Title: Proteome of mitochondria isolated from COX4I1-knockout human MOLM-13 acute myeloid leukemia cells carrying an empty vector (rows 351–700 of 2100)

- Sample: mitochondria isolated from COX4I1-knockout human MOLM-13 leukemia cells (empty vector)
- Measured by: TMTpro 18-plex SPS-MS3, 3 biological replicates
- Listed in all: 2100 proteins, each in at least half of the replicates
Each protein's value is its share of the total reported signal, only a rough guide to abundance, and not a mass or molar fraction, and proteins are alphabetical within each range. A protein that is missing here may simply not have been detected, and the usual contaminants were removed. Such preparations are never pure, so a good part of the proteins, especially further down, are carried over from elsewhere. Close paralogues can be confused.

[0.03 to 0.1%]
Alanine--tRNA ligase, cytoplasmic (AARS1): known location: cytoplasm and nucleus; Alanine--tRNA ligase, mitochondrial (AARS2): known location: mitochondrion; Iron-sulfur clusters transporter ABCB7, mitochondrial (ABCB7): known location: mitochondrion; Phosphatidylserine lipase ABHD16A (ABHD16A): known location: membrane; Short-chain specific acyl-CoA dehydrogenase, mitochondrial (ACADS): known location: mitochondrion; Acyl-coenzyme A thioesterase 13 (ACOT13): known location: cytoplasm and cytosol; Malonate--CoA ligase ACSF3, mitochondrial (ACSF3): known location: mitochondrion; Fatty acid CoA ligase Acsl3 (ACSL3): known location: mitochondrion and peroxisome; Actin, alpha cardiac muscle 1 (ACTC1): known location: cytoplasm and cytoskeleton; Double-stranded RNA-specific adenosine deaminase (ADAR): known location: cytoplasm and nucleus; Alcohol dehydrogenase class-3 (ADH5): known location: cytoplasm; Adenosine kinase (ADK): known location: nucleus and cytoplasm; Adenosylhomocysteinase (AHCY): known location: cytoplasm and melanosome; GTP:AMP phosphotransferase AK3, mitochondrial (AK3): known location: mitochondrion; 4-trimethylaminobutyraldehyde dehydrogenase (ALDH9A1): known location: cytoplasm and cytosol; Annexin A11 (ANXA11): known location: cytoplasm and melanosome; AP-1 complex subunit beta-1 (AP1B1): known location: Golgi and cytoplasmic vesicle; AP-3 complex subunit delta-1 (AP3D1): known location: cytoplasm and Golgi; MICOS complex subunit MIC27 (APOOL): known location: mitochondrion; Coatomer subunit delta (ARCN1): known location: cytoplasm and Golgi; ADP-ribosylation factor 3 (ARF3): known location: Golgi and cytoplasm; Rho GTPase-activating protein 45 (ARHGAP45): known location: cytoplasm and cell projection; Rho GDP-dissociation inhibitor 1 (ARHGDIA): known location: cytoplasm; Rho GDP-dissociation inhibitor 2 (ARHGDIB): known location: cytoplasm and cytosol; Rho guanine nucleotide exchange factor 1 (ARHGEF1): known location: cytoplasm and membrane; Rho guanine nucleotide exchange factor 2 (ARHGEF2): known location: cytoplasm and cytoskeleton; ADP-ribosylation factor-like protein 8B (ARL8B): known location: late endosome membrane and lysosome; Damage-control phosphatase ARMT1 (ARMT1).
Actin-related protein 2/3 complex subunit 1B (ARPC1B): known location: cytoplasm and cytoskeleton; Argininosuccinate synthase (ASS1): known location: cytoplasm and cytosol; Bifunctional purine biosynthesis protein ATIC (ATIC): known location: cytoplasm and cytosol; Sodium/potassium-transporting ATPase subunit beta-3 (ATP1B3): known location: apical cell membrane and basolateral cell membrane; ATP synthase F(0) complex subunit j, mitochondrial (ATP5MJ): known location: mitochondrion; B-cell receptor-associated protein 31 (BCAP31): known location: endoplasmic reticulum; Basigin (BSG): known location: melanosome and cell membrane; Macrophage-capping protein (CAPG): known location: nucleus and cytoplasm; F-actin-capping protein subunit beta (CAPZB): known location: cytoplasm and cytoskeleton; Probable cysteine--tRNA ligase, mitochondrial (CARS2): known location: mitochondrion; PAT complex subunit CCDC47 (CCDC47): known location: endoplasmic reticulum and rough endoplasmic reticulum membrane; Cyclin-dependent kinase 5 (CDK5): known location: cytoplasm and nucleus; Cofilin-1 (CFL1): known location: nucleus and cytoplasm; Chitinase domain-containing protein 1 (CHID1): known location: secreted and lysosome; CDGSH iron-sulfur domain-containing protein 2 (CISD2): known location: endoplasmic reticulum and mitochondrion; ATP-dependent Clp protease proteolytic subunit, mitochondrial (CLPP): known location: mitochondrion; Lipid scramblase CLPTM1L (CLPTM1L): known location: endoplasmic reticulum; ATP-dependent clpX-like chaperone, mitochondrial (CLPX): known location: mitochondrion; Catechol O-methyltransferase (COMT): known location: cytoplasm and cell membrane; Coatomer subunit alpha (COPA): known location: cytoplasm and Golgi; Coatomer subunit beta' (COPB2): known location: cytoplasm and cytosol; Coatomer subunit gamma-1 (COPG1): known location: cytoplasm and Golgi; Ubiquinone biosynthesis protein COQ9, mitochondrial (COQ9): known location: mitochondrion; Carboxypeptidase D (CPD): known location: cell membrane; Carnitine O-palmitoyltransferase 2, mitochondrial (CPT2): known location: mitochondrion; Carnitine O-acetyltransferase (CRAT): known location: endoplasmic reticulum and peroxisome; Quinone oxidoreductase (CRYZ): known location: cytoplasm; Dipeptidyl peptidase 1 (CTSC): known location: lysosome.
Cathepsin D (CTSD): known location: lysosome and melanosome; Cytochrome b5 type B (CYB5B): known location: mitochondrion; NADH-cytochrome b5 reductase 1 (CYB5R1): known location: membrane; Cytochrome c1, heme protein, mitochondrial (CYC1): known location: mitochondrion; Cytochrome c (CYCS): known location: mitochondrion; Aspartate--tRNA ligase, mitochondrial (DARS2): known location: mitochondrion; ATP-dependent RNA helicase DDX1 (DDX1): known location: nucleus and cytoplasm; Probable ATP-dependent RNA helicase DDX17 (DDX17): known location: nucleus and nucleolus; ATP-dependent RNA helicase DDX18 (DDX18): known location: nucleus and nucleolus; D-glutamate cyclase, mitochondrial (DGLUCY): known location: mitochondrion; ATP-dependent RNA helicase DHX30 (DHX30): known location: cytoplasm and mitochondrion; Protein diaphanous homolog 1 (DIAPH1): known location: cell membrane and cell projection; Dihydrolipoyllysine-residue succinyltransferase component of 2-oxoglutarate dehydrogenase complex, mitochondrial (DLST): known location: mitochondrion and nucleus; DnaJ homolog subfamily A member 3, mitochondrial (DNAJA3): known location: mitochondrion and cytoplasm; DnaJ homolog subfamily B member 11 (DNAJB11): known location: endoplasmic reticulum; DnaJ homolog subfamily C member 11 (DNAJC11): known location: mitochondrion; Mitochondrial import inner membrane translocase subunit TIM14 (DNAJC19): known location: mitochondrion; Dihydropyrimidinase-related protein 2 (DPYSL2): known location: cytoplasm and cytosol; Thymidylate kinase (DTYMK); Cytoplasmic dynein 1 heavy chain 1 (DYNC1H1): known location: cytoplasm and cytoskeleton; Dysferlin (DYSF): known location: cell membrane and sarcolemma; Ethylmalonyl-CoA decarboxylase (ECHDC1): known location: cytoplasm and cytosol; Enoyl-CoA delta isomerase 1, mitochondrial (ECI1): known location: mitochondrion; Evolutionarily conserved signaling intermediate in Toll pathway, mitochondrial (ECSIT): known location: cytoplasm and nucleus; Early endosome antigen 1 (EEA1): known location: cytoplasm and early endosome membrane; Elongation factor 1-delta (EEF1D): known location: nucleus; 116 kDa U5 small nuclear ribonucleoprotein component (EFTUD2): known location: nucleus; Eukaryotic translation initiation factor 3 subunit B (EIF3B): known location: cytoplasm and stress granule.
Eukaryotic translation initiation factor 3 subunit C (EIF3C): known location: cytoplasm; ER membrane protein complex subunit 1 (EMC1): known location: endoplasmic reticulum; Band 4.1-like protein 2 (EPB41L2): known location: cytoplasm and cytoskeleton; Endoplasmic reticulum resident protein 44 (ERP44): known location: endoplasmic reticulum; S-formylglutathione hydrolase (ESD): known location: cytoplasm and cytoplasmic vesicle; Electron transfer flavoprotein-ubiquinone oxidoreductase, mitochondrial (ETFDH): known location: mitochondrion; Persulfide dioxygenase ETHE1, mitochondrial (ETHE1): known location: cytoplasm and nucleus; Protein FAM162A (FAM162A): known location: mitochondrion; Phenylalanine--tRNA ligase, mitochondrial (FARS2): known location: mitochondrion; Phenylalanine--tRNA ligase beta subunit (FARSB): known location: cytoplasm; FAST kinase domain-containing protein 1, mitochondrial (FASTKD1): known location: mitochondrion; FAST kinase domain-containing protein 2, mitochondrial (FASTKD2): known location: mitochondrion; NADPH:adrenodoxin oxidoreductase, mitochondrial (FDXR): known location: mitochondrion; Flap endonuclease 1 (FEN1): known location: nucleus and nucleolus; Filamin-B (FLNB): known location: cytoplasm and cell cortex; FAD-dependent oxidoreductase domain-containing protein 1 (FOXRED1): known location: mitochondrion; RNA-binding protein FUS (FUS): known location: nucleus; Trifunctional purine biosynthetic protein adenosine-3 (GART); Gamma-glutamyl hydrolase (GGH): known location: secreted and extracellular space; Growth hormone-inducible transmembrane protein (GHITM): known location: mitochondrion; Guanine nucleotide-binding protein G(s) subunit alpha isoforms XLas (GNAS): known location: cell membrane and apical cell membrane; Guanine nucleotide-binding protein G(I)/G(S)/G(T) subunit beta-1 (GNB1); Golgi integral membrane protein 4 (GOLIM4): known location: Golgi and endosome membrane; Glucose-6-phosphate isomerase (GPI): known location: cytoplasm and secreted; Eukaryotic peptide chain release factor GTP-binding subunit ERF3A (GSPT1); General transcription factor II-I (GTF2I): known location: cytoplasm and nucleus; GTP-binding protein 10 (GTPBP10): known location: nucleus and nucleolus; Histone H1.4 (H1-4): known location: nucleus and chromosome.
Histone H1.5 (H1-5): known location: nucleus and chromosome; Histone H2A.V (H2AZ2): known location: nucleus and chromosome; Histone H2B type 2-F (H2BC18): known location: nucleus and chromosome; HBS1-like protein (HBS1L): known location: cytoplasm; Haloacid dehalogenase-like hydrolase domain-containing 5 (HDHD5); Beta-hexosaminidase subunit alpha (HEXA): known location: lysosome; Beta-hexosaminidase subunit beta (HEXB): known location: lysosome and cytoplasmic vesicle; Huntingtin-interacting protein 1 (HIP1): known location: cytoplasm and nucleus; Hexokinase-2 (HK2): known location: mitochondrion and cytoplasm; Signal peptide peptidase (HM13): known location: endoplasmic reticulum and membrane; High mobility group protein B2 (HMGB2): known location: nucleus and chromosome; Heterogeneous nuclear ribonucleoprotein A1 (HNRNPA1): known location: nucleus and cytoplasm; Heterogeneous nuclear ribonucleoprotein H2 (HNRNPH2): known location: nucleus and nucleoplasm; Heterogeneous nuclear ribonucleoprotein R (HNRNPR): known location: nucleus and microsome; 3-hydroxyacyl-CoA dehydrogenase type-2 (HSD17B10): known location: mitochondrion; Heat shock 70 kDa protein 4 (HSPA4): known location: cytoplasm; Heat shock protein beta-1 (HSPB1): known location: cytoplasm and nucleus; Isoleucine--tRNA ligase, cytoplasmic (IARS1): known location: cytoplasm and cytosol; Isocitrate dehydrogenase [NAD] subunit alpha, mitochondrial (IDH3A): known location: mitochondrion; Cation-independent mannose-6-phosphate receptor (IGF2R): known location: Golgi and endosome membrane; Interleukin enhancer-binding factor 2 (ILF2): known location: nucleus and nucleolus; Importin-5 (IPO5): known location: cytoplasm and nucleus; Ras GTPase-activating-like protein IQGAP1 (IQGAP1): known location: cell membrane and nucleus; Integrin alpha-4 (ITGA4): known location: membrane; Integrin alpha-5 (ITGA5): known location: cell membrane and cell junction; Isovaleryl-CoA dehydrogenase, mitochondrial (IVD): known location: mitochondrion; Endoribonuclease LACTB2 (LACTB2): known location: mitochondrion; Cytosol aminopeptidase (LAP3): known location: cytoplasm.
Delta(14)-sterol reductase LBR (LBR): known location: nucleus and endoplasmic reticulum; L-lactate dehydrogenase B chain (LDHB): known location: cytoplasm and mitochondrion; Galectin-1 (LGALS1): known location: secreted and extracellular space; Protein ERGIC-53 (LMAN1): known location: endoplasmic reticulum and Golgi; Vesicular integral-membrane protein VIP36 (LMAN2): known location: endoplasmic reticulum and Golgi; Prelamin-A/C (LMNA): known location: nucleus and nucleoplasm; Leucyl-cystinyl aminopeptidase (LNPEP): known location: cell membrane and secreted; Lysophosphatidylcholine acyltransferase 1 (LPCAT1): known location: endoplasmic reticulum and Golgi; Leucine-rich repeat-containing protein 59 (LRRC59): known location: microsome membrane and endoplasmic reticulum; Tyrosine-protein kinase Lyn (LYN): known location: cell membrane and nucleus; Protein mago nashi homolog (MAGOH): known location: nucleus and cytoplasm; m-AAA protease-interacting protein 1, mitochondrial (MAIP1): known location: mitochondrion; Mitogen-activated protein kinase 14 (MAPK14): known location: cytoplasm and nucleus; Methionine--tRNA ligase, cytoplasmic (MARS1): known location: cytoplasm and cytosol; Methylcrotonoyl-CoA carboxylase beta chain, mitochondrial (MCCC2): known location: mitochondrion; DNA replication licensing factor MCM2 (MCM2): known location: nucleus and chromosome; DNA replication licensing factor MCM5 (MCM5): known location: nucleus and chromosome; DNA replication licensing factor MCM6 (MCM6): known location: nucleus and chromosome; Calcium uniporter protein, mitochondrial (MCU): known location: mitochondrion; Alpha-1,6-mannosyl-glycoprotein 2-beta-N-acetylglucosaminyltransferase (MGAT2): known location: Golgi; Transport and Golgi organization protein 1 homolog (MIA3): known location: endoplasmic reticulum; Malectin (MLEC): known location: endoplasmic reticulum; Mitochondrial inner membrane protein Mpv17 (MPV17): known location: mitochondrion; Large ribosomal subunit protein bL12m (MRPL12): known location: mitochondrion; Large ribosomal subunit protein uL13m (MRPL13): known location: mitochondrion; Large ribosomal subunit protein uL16m (MRPL16): known location: mitochondrion; Large ribosomal subunit protein bL19m (MRPL19): known location: mitochondrion; Large ribosomal subunit protein bL20m (MRPL20): known location: mitochondrion.
Large ribosomal subunit protein uL22m (MRPL22): known location: mitochondrion; Large ribosomal subunit protein bL27m (MRPL27): known location: mitochondrion; Large ribosomal subunit protein bL28m (MRPL28): known location: mitochondrion; Large ribosomal subunit protein uL3m (MRPL3): known location: mitochondrion; Large ribosomal subunit protein mL37 (MRPL37): known location: mitochondrion; Large ribosomal subunit protein mL38 (MRPL38): known location: mitochondrion; Large ribosomal subunit protein uL4m (MRPL4): known location: mitochondrion; Large ribosomal subunit protein mL40 (MRPL40): known location: mitochondrion; Large ribosomal subunit protein mL45 (MRPL45): known location: mitochondrion; Large ribosomal subunit protein mL46 (MRPL46): known location: mitochondrion; Large ribosomal subunit protein uL29m (MRPL47): known location: mitochondrion; Large ribosomal subunit protein mL48 (MRPL48): known location: mitochondrion; Large ribosomal subunit protein bL9m (MRPL9): known location: mitochondrion; Small ribosomal subunit protein uS11m (MRPS11): known location: mitochondrion; Small ribosomal subunit protein uS2m (MRPS2): known location: mitochondrion; Small ribosomal subunit protein uS3m (MRPS24): known location: mitochondrion; Small ribosomal subunit protein mS27 (MRPS27): known location: cytoplasm and mitochondrion; Small ribosomal subunit protein mS31 (MRPS31): known location: mitochondrion; Small ribosomal subunit protein mS35 (MRPS35): known location: mitochondrion; Small ribosomal subunit protein uS5m (MRPS5): known location: mitochondrion; Small ribosomal subunit protein uS7m (MRPS7): known location: mitochondrion; Small ribosomal subunit protein uS9m (MRPS9): known location: mitochondrion; NADH-ubiquinone oxidoreductase chain 1 (MT-ND1): known location: mitochondrion; Protein LYRIC (MTDH): known location: endoplasmic reticulum and nucleus; Monofunctional C1-tetrahydrofolate synthase, mitochondrial (MTHFD1L): known location: mitochondrion; Bifunctional methylenetetrahydrofolate dehydrogenase/cyclohydrolase, mitochondrial (MTHFD2): known location: mitochondrion; Translation initiation factor IF-2, mitochondrial (MTIF2): known location: mitochondrion; Translation initiation factor IF-3, mitochondrial (MTIF3): known location: mitochondrion.
Poly(A) RNA polymerase, mitochondrial (MTPAP): known location: cytoplasm and mitochondrion; Metaxin-2 (MTX2): known location: mitochondrion; NAD kinase 2, mitochondrial (NADK2): known location: mitochondrion; RNA cytidine acetyltransferase (NAT10): known location: nucleus and nucleolus; NAD(P)H-hydrate epimerase (NAXE): known location: mitochondrion and secreted; NADH dehydrogenase [ubiquinone] 1 alpha subcomplex subunit 12 (NDUFA12): known location: mitochondrion; NADH dehydrogenase [ubiquinone] 1 alpha subcomplex assembly factor 4 (NDUFAF4): known location: mitochondrion and membrane; NADH dehydrogenase [ubiquinone] 1 beta subcomplex subunit 4 (NDUFB4): known location: mitochondrion; NADH dehydrogenase [ubiquinone] 1 beta subcomplex subunit 6 (NDUFB6): known location: mitochondrion; NADH dehydrogenase [ubiquinone] 1 beta subcomplex subunit 9 (NDUFB9): known location: mitochondrion; NADH dehydrogenase [ubiquinone] 1 subunit C2 (NDUFC2): known location: mitochondrion; NADH dehydrogenase [ubiquinone] iron-sulfur protein 5 (NDUFS5): known location: mitochondrion; Protein NipSnap homolog 2 (NIPSNAP2): known location: mitochondrion; Non-POU domain-containing octamer-binding protein (NONO): known location: nucleus and nucleolus; Nucleolar protein 56 (NOP56): known location: nucleus and nucleolus; 5'-nucleotidase domain-containing protein 2 (NT5DC2): known location: cytoplasm; 5'-nucleotidase domain-containing protein 3 (NT5DC3); Nuclear migration protein nudC (NUDC): known location: cytoplasm and cytoskeleton; Nuclear pore complex protein Nup205 (NUP205): known location: nucleus and nuclear pore complex; Nuclear pore complex protein Nup93 (NUP93): known location: nucleus and nuclear pore complex; Obg-like ATPase 1 (OLA1): known location: cytoplasm and nucleus; Oxysterol-binding protein-related protein 8 (OSBPL8): known location: endoplasmic reticulum and nucleus; Succinyl-CoA:3-ketoacid coenzyme A transferase 1, mitochondrial (OXCT1): known location: mitochondrion; Proliferation-associated protein 2G4 (PA2G4): known location: cytoplasm and nucleus; Bifunctional phosphoribosylaminoimidazole carboxylase/phosphoribosylaminoimidazole succinocarboxamide synthetase (PAICS); Protein PALS2 (PALS2): known location: membrane; Parkinson disease protein 7 (PARK7): known location: cell membrane and cytoplasm; Poly(rC)-binding protein 1 (PCBP1): known location: nucleus and cytoplasm.
Propionyl-CoA carboxylase alpha chain, mitochondrial (PCCA): known location: mitochondrion; Programmed cell death 6-interacting protein (PDCD6IP): known location: cytoplasm and cytosol; 2',5'-phosphodiesterase 12 (PDE12): known location: mitochondrion; Pyruvate dehydrogenase E1 component subunit alpha, somatic form, mitochondrial (PDHA1): known location: mitochondrion; Protein disulfide-isomerase A6 (PDIA6): known location: endoplasmic reticulum and cell membrane; PDZ and LIM domain protein 1 (PDLIM1): known location: cytoplasm and cytoskeleton; Platelet endothelial cell adhesion molecule (PECAM1): known location: cell membrane and membrane raft; Peroxisomal membrane protein 11B (PEX11B): known location: peroxisome; Phosphoglycerate mutase 1 (PGAM1); PHD finger protein 6 (PHF6): known location: nucleus and nucleolus; D-3-phosphoglycerate dehydrogenase (PHGDH); Inorganic pyrophosphatase (PPA1): known location: cytoplasm; Peptidyl-prolyl cis-trans isomerase B (PPIB): known location: virion and endoplasmic reticulum; Serine/threonine-protein phosphatase PP1-alpha catalytic subunit (PPP1CA): known location: cytoplasm and nucleus; Peroxiredoxin-5, mitochondrial (PRDX5): known location: mitochondrion and cytoplasm; Peroxiredoxin-6 (PRDX6): known location: cytoplasm and lysosome; Guanine nucleotide-exchange factor SEC12 (PREB): known location: endoplasmic reticulum and nucleus; Glucosidase 2 subunit beta (PRKCSH): known location: endoplasmic reticulum; Protein arginine N-methyltransferase 1 (PRMT1): known location: nucleus and nucleoplasm; Prosaposin (PSAP): known location: lysosome and secreted; PC4 and SFRS1-interacting protein (PSIP1): known location: nucleus; 26S proteasome non-ATPase regulatory subunit 2 (PSMD2); 26S proteasome non-ATPase regulatory subunit 4 (PSMD4); Prostaglandin E synthase 2 (PTGES2): known location: Golgi and cytoplasm; Tyrosine-protein phosphatase non-receptor type 6 (PTPN6): known location: cytoplasm and nucleus; Pyrroline-5-carboxylate reductase 1, mitochondrial (PYCR1): known location: mitochondrion; Glycogen phosphorylase, liver form (PYGL): known location: cytoplasm and cytosol; Ras-related protein Rab-14 (RAB14): known location: recycling endosome and early endosome membrane.
Ras-related protein Rab-5B (RAB5B): known location: cell membrane and early endosome membrane; Ras-related protein Rab-6A (RAB6A): known location: Golgi and cytoplasmic vesicle; Ras-related C3 botulinum toxin substrate 2 (RAC2): known location: cytoplasm; Arginine--tRNA ligase, cytoplasmic (RARS1): known location: cytoplasm and cytosol; Histone-binding protein RBBP4 (RBBP4): known location: nucleus and chromosome; RNA-binding protein 14 (RBM14): known location: nucleus and nucleolus; Protein RCC2 (RCC2): known location: nucleus and nucleolus; Rho-related GTP-binding protein RhoC (RHOC): known location: cell membrane and cleavage furrow; Ribonuclease T2 (RNASET2): known location: secreted and lysosome; Aminopeptidase B (RNPEP): known location: secreted; Large ribosomal subunit protein uL1 (RPL10A): known location: cytoplasm; Large ribosomal subunit protein uL22 (RPL17): known location: cytoplasm; Large ribosomal subunit protein eL18 (RPL18): known location: cytoplasm and cytosol; Large ribosomal subunit protein eL20 (RPL18A): known location: cytoplasm; Large ribosomal subunit protein eL24 (RPL24): known location: cytoplasm; Large ribosomal subunit protein eL30 (RPL30): known location: cytoplasm; Large ribosomal subunit protein eL31 (RPL31): known location: cytoplasm; Large ribosomal subunit protein uL18 (RPL5): known location: cytoplasm and nucleus; Large ribosomal subunit protein uL6 (RPL9): known location: cytoplasm; Large ribosomal subunit protein uL10 (RPLP0): known location: nucleus and cytoplasm; Large ribosomal subunit protein P2 (RPLP2); Small ribosomal subunit protein eS12 (RPS12): known location: cytoplasm and nucleus; Small ribosomal subunit protein uS8 (RPS15A): known location: cytoplasm and nucleus; Small ribosomal subunit protein uS9 (RPS16): known location: cytoplasm and nucleus; Small ribosomal subunit protein eS19 (RPS19): known location: cytoplasm and nucleus; Small ribosomal subunit protein uS12 (RPS23): known location: cytoplasm and cytosol; Small ribosomal subunit protein eS24 (RPS24): known location: cytoplasm and nucleus; Small ribosomal subunit protein eS27 (RPS27): known location: cytoplasm and nucleus.
Ribosomal protein S6 kinase alpha-1 (RPS6KA1): known location: nucleus and cytoplasm; Small ribosomal subunit protein eS8 (RPS8): known location: cytoplasm and membrane; Small ribosomal subunit protein uS2 (RPSA): known location: cell membrane and cytoplasm; Ribosome-binding protein 1 (RRBP1): known location: endoplasmic reticulum; Reticulon-4 (RTN4): known location: endoplasmic reticulum and cell membrane; RNA transcription, translation and transport factor protein (RTRAF): known location: nucleus and cytoplasm; RuvB-like 1 (RUVBL1): known location: nucleus and nucleoplasm; RuvB-like 2 (RUVBL2): known location: nucleus and nucleoplasm; Scaffold attachment factor B1 (SAFB): known location: nucleus; Deoxynucleoside triphosphate triphosphohydrolase SAMHD1 (SAMHD1): known location: nucleus and chromosome; Protein SCO1 homolog, mitochondrial (SCO1): known location: mitochondrion; Protein SCO2 homolog, mitochondrial (SCO2): known location: mitochondrion; Signal peptidase complex catalytic subunit SEC11A (SEC11A): known location: endoplasmic reticulum; Signal peptidase complex catalytic subunit SEC11C (SEC11C): known location: endoplasmic reticulum; Protein transport protein Sec23B (SEC23B): known location: cytoplasmic vesicle and copii-coated vesicle membrane; SEC23-interacting protein (SEC23IP): known location: cytoplasmic vesicle and copii-coated vesicle membrane; Septin-7 (SEPTIN7): known location: cytoplasm and chromosome; Protein SET (SET): known location: cytoplasm and cytosol; Splicing factor, proline- and glutamine-rich (SFPQ): known location: nucleus and cytoplasm; Sideroflexin-1 (SFXN1): known location: mitochondrion; Sideroflexin-4 (SFXN4): known location: mitochondrion; Monocarboxylate transporter 4 (SLC16A3): known location: cell membrane and basolateral cell membrane; Mitochondrial dicarboxylate carrier (SLC25A10): known location: mitochondrion; Electrogenic aspartate/glutamate antiporter SLC25A13, mitochondrial (SLC25A13): known location: mitochondrion; Mitochondrial ornithine transporter 1 (SLC25A15): known location: mitochondrion; Mitochondrial outer membrane protein SLC25A46 (SLC25A46): known location: mitochondrion; Superoxide dismutase [Cu-Zn] (SOD1): known location: cytoplasm and nucleus; Signal peptidase complex subunit 2 (SPCS2): known location: endoplasmic reticulum.
Spectrin beta chain, non-erythrocytic 1 (SPTBN1): known location: cytoplasm and cytoskeleton; Signal recognition particle subunit SRP72 (SRP72): known location: cytoplasm and endoplasmic reticulum; Signal recognition particle receptor subunit alpha (SRPRA): known location: endoplasmic reticulum; Signal recognition particle receptor subunit beta (SRPRB): known location: endoplasmic reticulum; Lupus La protein (SSB): known location: nucleus; Single-stranded DNA-binding protein, mitochondrial (SSBP1): known location: mitochondrion; Translocon-associated protein subunit alpha (SSR1): known location: endoplasmic reticulum; Stimulator of interferon genes protein (STING1): known location: endoplasmic reticulum and cytoplasm; Dolichyl-diphosphooligosaccharide--protein glycosyltransferase subunit STT3A (STT3A): known location: endoplasmic reticulum; Syntaxin-4 (STX4): known location: cell membrane and cell projection; Succinate--CoA ligase [ADP-forming] subunit beta, mitochondrial (SUCLA2): known location: mitochondrion; Transcription elongation factor SPT5 (SUPT5H): known location: nucleus; Transgelin-2 (TAGLN2); Very-long-chain enoyl-CoA reductase (TECR): known location: endoplasmic reticulum; Dimethyladenosine transferase 1, mitochondrial (TFB1M): known location: mitochondrion; Mitochondrial import inner membrane translocase subunit Tim21 (TIMM21): known location: mitochondrion; Transketolase (TKT); Transmembrane emp24 domain-containing protein 7 (TMED7): known location: endoplasmic reticulum and Golgi; Thioredoxin-related transmembrane protein 1 (TMX1): known location: endoplasmic reticulum and mitochondrion; Protein disulfide-isomerase TMX3 (TMX3): known location: endoplasmic reticulum; Torsin-1A-interacting protein 1 (TOR1AIP1): known location: nucleus; Triosephosphate isomerase (TPI1): known location: cytoplasm; Tripeptidyl-peptidase 2 (TPP2): known location: cytoplasm and nucleus; Nucleoprotein TPR (TPR): known location: nucleus and nuclear pore complex; Trafficking protein particle complex subunit 8 (TRAPPC8): known location: Golgi; Translocator protein (TSPO): known location: mitochondrion; Thioredoxin (TXN): known location: nucleus and cytoplasm; Thioredoxin domain-containing protein 5 (TXNDC5): known location: endoplasmic reticulum.
Ubiquitin-like modifier-activating enzyme 1 (UBA1): known location: cytoplasm and mitochondrion; UDP-glucose:glycoprotein glucosyltransferase 1 (UGGT1): known location: endoplasmic reticulum; Uridine 5'-monophosphate synthase (UMPS); Ubiquinol-cytochrome c reductase complex assembly factor 2 (UQCC2): known location: mitochondrion; Cytochrome b-c1 complex subunit 7 (UQCRB): known location: mitochondrion; Cytochrome b-c1 complex subunit 8 (UQCRQ): known location: mitochondrion; Vesicle-associated membrane protein-associated protein A (VAPA): known location: endoplasmic reticulum and cell membrane; Vacuolar protein sorting-associated protein 26A (VPS26A): known location: cytoplasm and endosome membrane; Vacuolar protein sorting-associated protein 35 (VPS35): known location: cytoplasm and membrane; Tryptophan--tRNA ligase, cytoplasmic (WARS1): known location: cytoplasm; WD repeat-containing protein 1 (WDR1): known location: cytoplasm and cytoskeleton; Exportin-T (XPOT): known location: nucleus and cytoplasm; 14-3-3 protein gamma (YWHAG): known location: cytoplasm and cytosol; CAAX prenyl protease 1 homolog (ZMPSTE24): known location: endoplasmic reticulum and nucleus.